DCN1-like protein (Tes3-ps) in Mus musculus

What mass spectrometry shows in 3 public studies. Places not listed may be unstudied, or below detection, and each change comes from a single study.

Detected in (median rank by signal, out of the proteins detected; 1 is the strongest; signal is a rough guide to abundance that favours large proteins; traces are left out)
lens fiber cells [no. 1200 of 2300 (1 study)]
lineage-negative bone marrow cells [no. 2400 of 4000 (1 study)]
KPK cells [no. 2500 of 3700 (1 study)]